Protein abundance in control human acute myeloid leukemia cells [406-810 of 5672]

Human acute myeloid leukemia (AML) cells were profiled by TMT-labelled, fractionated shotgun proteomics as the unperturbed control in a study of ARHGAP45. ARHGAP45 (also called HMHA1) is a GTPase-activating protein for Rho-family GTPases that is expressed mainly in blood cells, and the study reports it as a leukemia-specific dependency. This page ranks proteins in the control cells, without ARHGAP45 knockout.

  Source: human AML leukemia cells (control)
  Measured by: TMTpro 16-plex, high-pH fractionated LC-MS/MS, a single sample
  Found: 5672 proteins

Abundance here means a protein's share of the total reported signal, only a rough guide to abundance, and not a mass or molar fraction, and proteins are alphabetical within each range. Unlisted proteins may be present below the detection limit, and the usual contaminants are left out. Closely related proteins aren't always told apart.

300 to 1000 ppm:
symbol	accession	protein
A0A140VJP2	A0A140VJP2	Methionine adenosyltransferase 2 subunit beta
A0A140VJT0	A0A140VJT0	Serine/threonine-protein phosphatase 2A 55 kDa regulatory subunit B
A0A140VJW2	A0A140VJW2	Stathmin
A0A140VJZ1	A0A140VJZ1	Ubiquitin carboxyl-terminal hydrolase
A0A140VK44	A0A140VK44	Proteasome subunit alpha type
A0A140VK53	A0A140VK53	Testicular secretory protein Li 53
A0A140VK70	A0A140VK70	26S proteasome regulatory subunit 7
A0A384ME65	A0A384ME65	Epididymis secretory sperm binding protein
A0A384MR27	A0A384MR27	Galectin
A0A384MTI6	A0A384MTI6	Vesicle-fusing ATPase
A0A384NL53	A0A384NL53	Carbonyl reductase (NADPH)
A0A384NQ35	A0A384NQ35	Epididymis secretory sperm binding protein
A0A3R5W301	A0A3R5W301	UBA2/WTIP fusion protein
A8K916	A8K916	AP complex subunit beta
A8K9T3	A8K9T3	Long-chain-fatty-acid--CoA ligase
ABCE1	P61221	ATP-binding cassette sub-family E member 1
ACACA	Q13085	Acetyl-CoA carboxylase 1
ACAD9	Q9H845	Complex I assembly factor ACAD9, mitochondrial
ACADM	Q5T4U5	Medium-chain specific acyl-CoA dehydrogenase, mitochondrial
ACAT1	P24752	Acetyl-CoA acetyltransferase, mitochondrial
ACIN1	Q9UKV3	Apoptotic chromatin condensation inducer in the nucleus
ACTN1	A0A024R694	Actinin, alpha 1, isoform CRA_a
ACTR2	P61160	Actin-related protein 2
ACTR3	A0A024RAI1	Actin-related protein 3
ADK	P55263	Adenosine kinase
AFG3L2	A0A8I5QJR7	AFG3-like protein 2
AGO2	Q9UKV8	Protein argonaute-2
AIFM1	O95831	Apoptosis-inducing factor 1, mitochondrial
AIMP1	Q12904	Aminoacyl tRNA synthase complex-interacting multifunctional protein 1
AIP	B7SBB1	Peptidylprolyl isomerase
ANKRD17	O75179	Ankyrin repeat domain-containing protein 17
ANXA5	P08758	Annexin A5
ANXA6	A0A0S2Z377	Annexin
AP2A1	O95782	AP-2 complex subunit alpha-1
AP3D1	O14617	AP-3 complex subunit delta-1
APEH	P13798	Acylamino-acid-releasing enzyme
AQR	A0A024R9L1	RNA helicase aquarius
ARHGAP1	Q07960	Rho GTPase-activating protein 1
ARHGEF1	A0A024R0R1	Rho guanine nucleotide exchange factor (GEF) 1, isoform CRA_e
ARHGEF18	Q6ZSZ5	Rho guanine nucleotide exchange factor 18
ARHGEF2	V9GYM8	Rho guanine nucleotide exchange factor 2
ARHGEF6	Q15052	Rho guanine nucleotide exchange factor 6
ASS	Q5T6L4	Argininosuccinate synthase
ATAD2	Q6PL18	ATPase family AAA domain-containing protein 2
ATP6V1A	P38606	V-type proton ATPase catalytic subunit A
ATP6V1C1	P21283	V-type proton ATPase subunit C 1
B2R5U7	B2R5U7	cDNA, FLJ92633, highly similar to Homo sapiens CCAAT-box-binding transcription factor (CBF2), mRNA
B2R761	B2R761	Sterol carrier protein 2
B3KY60	B3KY60	cDNA FLJ16777 fis, clone BRHIP2029567, highly similar to Cell division cycle 5-like protein
B4DJQ5	B4DJQ5	Glucosidase 2 subunit beta
B4DLG2	B4DLG2	cDNA FLJ58196, highly similar to Zinc finger CCCH domain-containing protein 11A
B4DN86	B4DN86	cDNA FLJ56047, highly similar to A kinase anchor protein 1, mitochondrial
B4DT15	B4DT15	Zinc phosphodiesterase ELAC protein 2
B7Z2C6	B7Z2C6	cDNA FLJ54515, highly similar to Rho-GTPase-activating protein 4
B7Z2S5	B7Z2S5	Thioredoxin-disulfide reductase
B7Z3A4	B7Z3A4	cDNA FLJ56906, highly similar to RNA-binding protein 16
BAG2	O95816	BAG family molecular chaperone regulator 2
BAZ1B	Q9UIG0	Tyrosine-protein kinase BAZ1B
BCAP31	P51572	B-cell receptor-associated protein 31
BIRC6	Q9NR09	Dual E2 ubiquitin-conjugating enzyme/E3 ubiquitin-protein ligase BIRC6
BLMH	Q13867	Bleomycin hydrolase
BZW2	Q9Y6E2	eIF5-mimic protein 1
C14orf166	Q549M8	RNA transcription, translation and transport factor protein
CAT	P04040	Catalase
CBX3	A4D177	Chromobox homolog 3 (HP1 gamma homolog, Drosophila)
CCAR1	Q8IX12	Cell division cycle and apoptosis regulator protein 1
CCDC88A	Q3V6T2	Girdin
CCDC93	F8W9X7	Coiled-coil domain-containing protein 93
CDC37	A0A024R7B7	Hsp90 co-chaperone Cdc37
CDC40	O60508	Pre-mRNA-processing factor 17
CENPF	P49454	Centromere protein F
CEP170	Q5SW79	Centrosomal protein of 170 kDa
CFL1	E9PP50	Cofilin-1
CHAMP1	Q96JM3	Chromosome alignment-maintaining phosphoprotein 1
CHD8	Q9HCK8	Chromodomain-helicase-DNA-binding protein 8
CLIP1	P30622	CAP-Gly domain-containing linker protein 1
CLUH	A0A494C0R8	Clustered mitochondria protein homolog
CNN2	B2RWM5	Calponin
CORO7	P57737	Coronin-7
COX4I1	P13073	Cytochrome c oxidase subunit 4 isoform 1, mitochondrial
CPSF2	A0A024R6H0	Cleavage and polyadenylation specificity factor subunit 2
CSNK1A1	U3KPX3	Casein kinase I isoform alpha
CSNK2A2	P19784	Casein kinase II subunit alpha'
CTPS1	P17812	CTP synthase 1
CTR9	Q6PD62	RNA polymerase-associated protein CTR9 homolog
CTSD	A0A1B0GVD5	Cathepsin D
CYFIP1	X5D2F4	Cytoplasmic FMR1 interacting protein 1 isoform A
DARS1	P14868	Aspartate--tRNA ligase, cytoplasmic
DCTN1	A0A804CDA6	Dynactin subunit 1
DDX18	Q9NVP1	ATP-dependent RNA helicase DDX18
DDX20	Q8TDR3	RNA helicase
DDX24	Q9GZR7	ATP-dependent RNA helicase DDX24
DDX39B	Q13838	Spliceosome RNA helicase DDX39B
DDX42	Q86XP3	ATP-dependent RNA helicase DDX42
DDX6	P26196	Probable ATP-dependent RNA helicase DDX6
DECR1	A0A024R9D7	2,4-dienoyl CoA reductase 1, mitochondrial, isoform CRA_b
DHX30	Q7L2E3	ATP-dependent RNA helicase DHX30
DIDO1	Q9BTC0	Death-inducer obliterator 1
DIP2B	Q9P265	Disco-interacting protein 2 homolog B
DIS3	Q9Y2L1	Exosome complex exonuclease RRP44
DKC1	O60832	H/ACA ribonucleoprotein complex subunit DKC1
DKFZp686C21148	Q6MZM3	Cohesin subunit SA
DKFZp686E1899	Q5HYL6	Uncharacterized protein DKFZp686E1899
DKFZp762M013	Q69YP1	Crooked neck-like protein 1
DNAAF5	Q86Y56	Dynein axonemal assembly factor 5
DNAJA2	O60884	DnaJ homolog subfamily A member 2
DNAJB1	Q6FI51	DNAJB1 protein
DNAJB11	Q9UBS4	DnaJ homolog subfamily B member 11
DNAJC13	O75165	DnaJ homolog subfamily C member 13
DOCK10	Q96BY6	Dedicator of cytokinesis protein 10
DRG1	Q9Y295	Developmentally-regulated GTP-binding protein 1
E5KLM1	E5KLM1	Dynamin-like 120 kDa protein, mitochondrial
ECH1	Q13011	Delta(3,5)-Delta(2,4)-dienoyl-CoA isomerase, mitochondrial
ECHDC1	Q9NTX5	Ethylmalonyl-CoA decarboxylase
ECHS1	A0A384MDW7	Enoyl Coenzyme A hydratase, short chain, 1, mitochondrial
EDC4	A0A8B0RAT7	Enhancer of mRNA-decapping protein 4
EEF1D	D3DWK1	Eukaryotic translation elongation factor 1 delta (Guanine nucleotide exchange protein), isoform CRA_b
EIF2A	Q9BY44	Eukaryotic translation initiation factor 2A
EIF2S1	Q53XC0	Eukaryotic translation initiation factor 2 subunit 1
EIF2S2	Q6IBR8	Eukaryotic translation initiation factor 2, subunit 2 beta, 38kDa
EIF2S3	P41091	Eukaryotic translation initiation factor 2 subunit 3
EIF3D	O15371	Eukaryotic translation initiation factor 3 subunit D
EIF3E	P60228	Eukaryotic translation initiation factor 3 subunit E
EIF3F	B3KSH1	Eukaryotic translation initiation factor 3 subunit F
EIF3H	B3KS98	Eukaryotic translation initiation factor 3 subunit H
EIF3I	A0A7I2YQF8	Eukaryotic translation initiation factor 3 subunit I
EIF3L	Q9Y262	Eukaryotic translation initiation factor 3 subunit L
EIF3M	Q7L2H7	Eukaryotic translation initiation factor 3 subunit M
EIF3S1	A0A024R5S5	Eukaryotic translation initiation factor 3 subunit J
EIF4A3	P38919	Eukaryotic initiation factor 4A-III
EIF5	A0A024R6Q1	Eukaryotic translation initiation factor 5
EPB41L3	Q9Y2J2	Band 4.1-like protein 3
EPS15L1	Q9UBC2	Epidermal growth factor receptor substrate 15-like 1
ESF1	Q9H501	ESF1 homolog
ETFA	A0A0S2Z3L0	Electron transfer flavoprotein subunit alpha, mitochondrial
EXOC8	Q8IYI6	Exocyst complex component 8
EZR	Q6NUR7	Ezrin
FAM120A	Q9NZB2	Constitutive coactivator of PPAR-gamma-like protein 1
FAM49B	A0A024R9G4	Family with sequence similarity 49, member B, isoform CRA_a
FANCI	Q9NVI1	Fanconi anemia group I protein
FARSB	Q9NSD9	Phenylalanine--tRNA ligase beta subunit
FDPS	P14324	Farnesyl pyrophosphate synthase
FLNC	Q14315	Filamin-C
FRYL	O94915	Protein furry homolog-like
FTSJ3	Q8IY81	pre-rRNA 2'-O-ribose RNA methyltransferase FTSJ3
FUS	Q8TBR3	Fusion (Involved in t(1216) in malignant liposarcoma)
G3BP1	Q13283	Ras GTPase-activating protein-binding protein 1
G6PD	A0A8G1M3Q3	Glucose-6-phosphate 1-dehydrogenase
GAK	O14976	Cyclin-G-associated kinase
GBF1	Q92538	Golgi-specific brefeldin A-resistance guanine nucleotide exchange factor 1
GFM1	Q96RP9	Elongation factor G, mitochondrial
GFPT1	Q06210	Glutamine--fructose-6-phosphate aminotransferase [isomerizing] 1
GLG1	Q92896	Golgi apparatus protein 1
GLO1	Q04760	Lactoylglutathione lyase
GLRX3	O76003	Glutaredoxin-3
GLS	O94925	Glutaminase kidney isoform, mitochondrial
GMFB	G3V4P8	Glia maturation factor beta
GNAI2	P04899	Guanine nucleotide-binding protein G(i) subunit alpha-2
GNB2	P62879	Guanine nucleotide-binding protein G(I)/G(S)/G(T) subunit beta-2
GNL3	Q9BVP2	Guanine nucleotide-binding protein-like 3
GOLGB1	A0A8J9C4H3	Golgin subfamily B member 1
GRPEL1	Q9HAV7	GrpE protein homolog 1, mitochondrial
GSN	P06396	Gelsolin
GSTK1	Q9Y2Q3	Glutathione S-transferase kappa 1
HADHB	P55084	Trifunctional enzyme subunit beta, mitochondrial
hCG_1745555	D3DX93	HCG1745555, isoform CRA_b
HCLS1	P14317	Hematopoietic lineage cell-specific protein
HEL-75	V9HW90	Glutathione reductase
HEL-S-112	V9HW92	Epididymis secretory protein Li 112
HEL-S-66p	V9HWB5	Inorganic diphosphatase
HEL-S-71	V9HW41	Epididymis secretory protein Li 71
HEL103	V9HWK0	Signal recognition particle subunit SRP72
HIST1H1E	Q4VB24	Histone cluster 1, H1e
HNRNPF	P52597	Heterogeneous nuclear ribonucleoprotein F
HNRNPR	O43390	Heterogeneous nuclear ribonucleoprotein R
HNRNPUL2	Q1KMD3	Heterogeneous nuclear ribonucleoprotein U-like protein 2
HNRPA1	A0A024RAZ7	Heterogeneous nuclear ribonucleoprotein A1
HSPA14	Q0VDF9	Heat shock 70 kDa protein 14
INTS1	Q8N201	Integrator complex subunit 1
INTS13	Q9NVM9	Integrator complex subunit 13
IPO4	Q8TEX9	Importin-4
IPO7	O95373	Importin-7
IRF2BP2	Q7Z5L9	Interferon regulatory factor 2-binding protein 2
ITGAL	P20701	Integrin alpha-L
ITGB1	E7EUI6	Integrin beta
ITGB2	A0A494C0X7	Integrin beta
IVD	A0A0A0MT83	Isovaleryl-CoA dehydrogenase, mitochondrial
JMJD1C	B7ZLC8	JMJD1C protein
KIF15	Q9NS87	Kinesin-like protein KIF15
KIF4A	O95239	Chromosome-associated kinesin KIF4A
KNS2	Q7RTQ0	Kinesin light chain
KYNU	Q16719	Kynureninase
LASP1	A0A024R1S8	LIM and SH3 domain protein 1
LIG4	A0A0C4DGV9	DNA ligase
LMNB2	Q03252	Lamin-B2
LNPEP	Q9UIQ6	Leucyl-cystinyl aminopeptidase
LOC102724159	A0A0B4J2E5	Utp12 domain-containing protein
LUC7L2	Q9Y383	Putative RNA-binding protein Luc7-like 2
LYAR	Q9NX58	Cell growth-regulating nucleolar protein
LYST	Q99698	Lysosomal-trafficking regulator
MAP1S	Q66K74	Microtubule-associated protein 1S
MBNL1	A0A0A0MQX8	Muscleblind-like protein 1
MCMBP	Q9BTE3	Mini-chromosome maintenance complex-binding protein
MIA3	Q5JRA6	Transport and Golgi organization protein 1 homolog
MICAL1	A0A1S5UZH2	F-actin monooxygenase
MMS19	Q96T76	MMS19 nucleotide excision repair protein homolog
MRE11	P49959	Double-strand break repair protein MRE11
MRPL39	Q9NYK5	Large ribosomal subunit protein mL39
MRPS31	Q92665	Small ribosomal subunit protein mS31
MRPS9	P82933	Small ribosomal subunit protein uS9m
MSH6	P52701	DNA mismatch repair protein Msh6
MYCBP2	A0A804HL12	RCR-type E3 ubiquitin transferase
MYO18A	Q92614	Unconventional myosin-XVIIIa
MYO1B	E9PDF6	Unconventional myosin-Ib
MYO1F	O00160	Unconventional myosin-If
MYO6	A0A0A0MRM8	Unconventional myosin-VI
MYO9B	M0R0P8	Unconventional myosin-IXb
NAA10	P41227	N-alpha-acetyltransferase 10
NAA50	E7EQ69	N-alpha-acetyltransferase 50
NCAM1	P13591	Neural cell adhesion molecule 1
NCAPG	Q9BPX3	Condensin complex subunit 3
NCBP1	A0A024R179	Nuclear cap binding protein subunit 1, 80kDa, isoform CRA_a
NDUFS1	P28331	NADH-ubiquinone oxidoreductase 75 kDa subunit, mitochondrial
NDUFS2	O75306	NADH dehydrogenase [ubiquinone] iron-sulfur protein 2, mitochondrial
NIBAN1	Q9BZQ8	Protein Niban 1
NIPBL	Q6KC79	Nipped-B-like protein
NIPSNAP3A	Q9UFN0	Protein NipSnap homolog 3A
NLN	Q9BYT8	Neurolysin, mitochondrial
NOC2L	Q9Y3T9	Nucleolar complex protein 2 homolog
NOL11	Q9H8H0	Nucleolar protein 11
NOLC1	A0A0A0MRM9	Nucleolar and coiled-body phosphoprotein 1
NOP2	P46087	28S rRNA (cytosine(4447)-C(5))-methyltransferase
NQO1	B4DLR8	NAD(P)H dehydrogenase [quinone] 1
NUCB2	P80303	Nucleobindin-2
NUP107	P57740	Nuclear pore complex protein Nup107
NUP155	O75694	Nuclear pore complex protein Nup155
NUP188	Q5SRE5	Nucleoporin NUP188
NUP214	P35658	Nuclear pore complex protein Nup214
NUP54	Q7Z3B4	Nucleoporin p54
NUP93	Q8N1F7	Nuclear pore complex protein Nup93
NXF1	Q9UBU9	Nuclear RNA export factor 1
OGDH	Q02218	2-oxoglutarate dehydrogenase complex component E1
OSBP	P22059	Oxysterol-binding protein 1
PACSIN2	Q9UNF0	Protein kinase C and casein kinase substrate in neurons protein 2
PAFAH1B1	P43034	Platelet-activating factor acetylhydrolase IB subunit beta
PAICS	P22234	Bifunctional phosphoribosylaminoimidazole carboxylase/phosphoribosylaminoimidazole succinocarboxamide synthetase
PAK1IP1	Q9NWT1	p21-activated protein kinase-interacting protein 1
PARN	A0A494C0W0	Poly(A)-specific ribonuclease PARN
PBRM1	Q86U86	Protein polybromo-1
PCBP2	Q15366	Poly(rC)-binding protein 2
PCK2	A0A384MTT2	Phosphoenolpyruvate carboxykinase (GTP)
PCM1	A0A5H1ZRS1	Pericentriolar material 1 protein
PDIA6	Q15084	Protein disulfide-isomerase A6
PDS5B	Q9NTI5	Sister chromatid cohesion protein PDS5 homolog B
PEBP1	P30086	Phosphatidylethanolamine-binding protein 1
PFAS	O15067	Phosphoribosylformylglycinamidine synthase
PGM2	Q96G03	Phosphopentomutase
PMPCA	Q10713	Mitochondrial-processing peptidase subunit alpha
PNN	Q9H307	Pinin
POLD1	M0R2B7	DNA polymerase
POLR1A	O95602	DNA-directed RNA polymerase I subunit RPA1
PPA2	Q9H2U2	Inorganic pyrophosphatase 2, mitochondrial
PPM1G	O15355	Protein phosphatase 1G
PPP1R12A	O14974	Protein phosphatase 1 regulatory subunit 12A
PRDX5	P30044	Peroxiredoxin-5, mitochondrial
PREP	P48147	Prolyl endopeptidase
PRKCD	Q05655	Protein kinase C delta type
PRPF19	Q9UMS4	Pre-mRNA-processing factor 19
PRPF6	O94906	Pre-mRNA-processing factor 6
PSIP1	O75475	PC4 and SFRS1-interacting protein
PSMA4	P25789	Proteasome subunit alpha type-4
PSMD1	Q99460	26S proteasome non-ATPase regulatory subunit 1
PTCD3	Q96EY7	Small ribosomal subunit protein mS39
PTK2B	Q14289	Protein-tyrosine kinase 2-beta
PTPN1	A8K3M3	Tyrosine-protein phosphatase non-receptor type
PUF60	A0A0J9YVP6	Poly(U)-binding-splicing factor PUF60
PUM3	Q15397	Pumilio homolog 3
Q59G24	Q59G24	Activated RNA polymerase II transcriptional coactivator p15
Q59GM9	Q59GM9	Alpha-1,4 glucan phosphorylase
Q5U071	Q5U071	High-mobility group box 2
Q6B514	Q6B514	Septin
Q9BTT5	Q9BTT5	Similar to NADH dehydrogenase (Ubiquinone) 1 alpha subcomplex, 9 (39kD)
RAB2	A0A024R7V6	RAB2, member RAS oncogene family, isoform CRA_a
RAB3GAP1	B9A6J2	Rab3 GTPase-activating protein catalytic subunit
RAB3GAP2	A0A8I5KRK1	Rab3 GTPase-activating protein non-catalytic subunit
RAB7A	P51149	Ras-related protein Rab-7a
RAB8A	P61006	Ras-related protein Rab-8A
RABEP1	Q15276	Rab GTPase-binding effector protein 1
RAD21	A0A024R9J0	RAD21 homolog (S. pombe), isoform CRA_a
RAD50	Q92878	DNA repair protein RAD50
RAP1GDS1	P52306	Rap1 GTPase-GDP dissociation stimulator 1
RB1	A0A3B3IS71	Retinoblastoma-associated protein
RBM12	Q9NTZ6	RNA-binding protein 12
RBM14	A0A0S2Z4Z0	RNA binding motif protein 14 isoform 1
RBM17	Q96I25	Splicing factor 45
RBM28	A0A024R753	RNA binding motif protein 28 isoform 1
RCSD1	Q6JBY9	CapZ-interacting protein
RECQL	P46063	ATP-dependent DNA helicase Q1
RIGI	O95786	Antiviral innate immune response receptor RIG-I
RNASEH2B	Q5TBB1	Ribonuclease H2 subunit B
RNF20	Q5VTR2	E3 ubiquitin-protein ligase BRE1A
RNF213	Q63HN8	E3 ubiquitin-protein ligase RNF213
RNH1	A0A024RC87	Ribonuclease inhibitor
RNMT	O43148	mRNA cap guanine-N(7) methyltransferase
RPAP3	Q9H6T3	RNA polymerase II-associated protein 3
RPL17	J3KRX5	60S ribosomal protein L17
RPL7A	P62424	Large ribosomal subunit protein eL8
RPL9	Q53Z07	60S ribosomal protein L9
RPN2	P04844	Dolichyl-diphosphooligosaccharide--protein glycosyltransferase subunit 2
RPS10	P46783	Small ribosomal subunit protein eS10
RPS19	P39019	Small ribosomal subunit protein eS19
RPS2	P15880	Small ribosomal subunit protein uS5
RPS27A	P62979	Ubiquitin-ribosomal protein eS31 fusion protein
RPS6KA1	Q15418	Ribosomal protein S6 kinase alpha-1
RRM1	P23921	Ribonucleoside-diphosphate reductase large subunit
RSL1D1	O76021	Ribosomal L1 domain-containing protein 1
SAE1	A0A024R0R4	SUMO-1 activating enzyme subunit 1, isoform CRA_b
SAFB	Q15424	Scaffold attachment factor B1
SARS1	Q5T5C7	Serine--tRNA ligase
SART1	O43290	U4/U6.U5 tri-snRNP-associated protein 1
SBNO1	A3KN83	Protein strawberry notch homolog 1
SCFD1	Q8WVM8	Sec1 family domain-containing protein 1
SEC16A	F1T0I1	Protein transport protein sec16
SEC23B	Q15437	Protein transport protein Sec23B
SEC23IP	Q9Y6Y8	SEC23-interacting protein
SEC24A	O95486	Protein transport protein Sec24A
SEC24C	A0A024QZM6	SEC24 related gene family, member C (S. cerevisiae), isoform CRA_a
SEC31A	D6REX3	Protein transport protein Sec31A
SET	Q01105	Protein SET
SF3B2	Q13435	Splicing factor 3B subunit 2
SHTN1	A0MZ66	Shootin-1
SKIC3	Q6PGP7	Superkiller complex protein 3
SLC1A5	Q15758	Neutral amino acid transporter B(0)
SLC25A3	A0A024RBE8	Phosphate carrier protein, mitochondrial
SLC25A6	Q6I9V5	ADP/ATP translocase
SMARCA5	O60264	SWI/SNF-related matrix-associated actin-dependent regulator of chromatin subfamily A member 5
SMU1	Q2TAY7	WD40 repeat-containing protein SMU1
SNRPD2	P62316	Small nuclear ribonucleoprotein Sm D2
SNRPD3	P62318	Small nuclear ribonucleoprotein Sm D3
SON	P18583	Protein SON
SPATA5	A0A6Q8PGU6	Vesicle-fusing ATPase
SRP54	P61011	Signal recognition particle subunit SRP54
SRP68	Q9UHB9	Signal recognition particle subunit SRP68
SRPRA	P08240	Signal recognition particle receptor subunit alpha
ST13	P50502	Hsc70-interacting protein
STAT1	P42224	Signal transducer and activator of transcription 1-alpha/beta
STK10	O94804	Serine/threonine-protein kinase 10
STRAP	Q9Y3F4	Serine-threonine kinase receptor-associated protein
SUCLG1	P53597	Succinate--CoA ligase [ADP/GDP-forming] subunit alpha, mitochondrial
SUPT16H	Q9Y5B9	FACT complex subunit SPT16
SUPT5H	O00267	Transcription elongation factor SPT5
TAOK3	Q9H2K8	Serine/threonine-protein kinase TAO3
TARBP1	Q13395	tRNA (guanosine(18)-2'-O)-methyltransferase TARBP1
TBL3	Q12788	Transducin beta-like protein 3
TCOF1	Q13428	Treacle protein
THOC2	Q8NI27	THO complex subunit 2
THOP1	Q96CV8	Thimet oligopeptidase 1
THRAP3	Q9Y2W1	Thyroid hormone receptor-associated protein 3
TMX3	Q96JJ7	Protein disulfide-isomerase TMX3
TNPO3	Q9Y5L0	Transportin-3
TNS3	Q68CZ2	Tensin-3
TOR1AIP1	Q5JTV8	Torsin-1A-interacting protein 1
TPD52	P55327	Tumor protein D52
TPT1	Q5W0H4	Translationally-controlled tumor protein
TRAP1	Q12931	Heat shock protein 75 kDa, mitochondrial
TRIM25	Q14258	E3 ubiquitin/ISG15 ligase TRIM25
TRIP12	A0A6Q8PHK0	E3 ubiquitin-protein ligase
TRIP13	Q15645	Pachytene checkpoint protein 2 homolog
TROVE2	A0A024R983	TROVE domain family, member 2, isoform CRA_b
TRRAP	H0Y4W2	Transformation/transcription domain-associated protein
TTLL12	A0A024R4U3	Tubulin tyrosine ligase-like family, member 12, isoform CRA_a
TUBGCP3	Q96CW5	Gamma-tubulin complex component 3
UBE1L2	A1LT96	Ubiquitin-activating enzyme E1-like 2, isoform CRA_a
UBQLN1	Q9UMX0	Ubiquilin-1
UBR5	O95071	E3 ubiquitin-protein ligase UBR5
UCHL5	Q5LJA5	Ubiquitin carboxyl-terminal hydrolase
UFL1	O94874	E3 UFM1-protein ligase 1
UMPS	A8K5J1	Uridine 5'-monophosphate synthase
UNC45A	A0A1W2PNX8	Protein unc-45 homolog A
UPF1	A0A024R7L5	Regulator of nonsense transcripts 1
UPF2	Q9HAU5	Regulator of nonsense transcripts 2
UQCRC2	P22695	Cytochrome b-c1 complex subunit 2, mitochondrial
URB1	O60287	Nucleolar pre-ribosomal-associated protein 1
USP15	Q9Y4E8	Ubiquitin carboxyl-terminal hydrolase 15
USP24	Q9UPU5	Ubiquitin carboxyl-terminal hydrolase 24
USP47	Q96K76	Ubiquitin carboxyl-terminal hydrolase 47
USP48	B7ZKS3	Ubiquitinyl hydrolase 1
VCPIP1	Q96JH7	Deubiquitinating protein VCPIP1
VDAC3	Q9Y277	Non-selective voltage-gated ion channel VDAC3
VPS33A	Q96AX1	Vacuolar protein sorting-associated protein 33A
WAPAL	B2RTX8	WAPAL protein
WARS	A0A024R6K8	Tryptophan--tRNA ligase, cytoplasmic
WASHC2A	Q641Q2	WASH complex subunit 2A
WDR1	Q53GN4	WD repeat domain 1, isoform CRA_a
WDR3	Q9UNX4	WD repeat-containing protein 3
WDR36	Q8NI36	WD repeat-containing protein 36
WNK1	D3DUP2	Non-specific serine/threonine protein kinase
XPO4	Q9C0E2	Exportin-4
XPO7	Q9UIA9	Exportin-7
YBX3	P16989	Y-box-binding protein 3
YWHAH	A0A024R1K7	Tyrosine 3-monooxygenase/tryptophan 5-monooxygenase activation protein, eta polypeptide, isoform CRA_b
ZC3HAV1	Q7Z2W4	Zinc finger CCCH-type antiviral protein 1
ZFR	B2RNR6	Zinc finger RNA binding protein
ZNF638	Q14966	Zinc finger protein 638
ZW10	O43264	Centromere/kinetochore protein zw10 homolog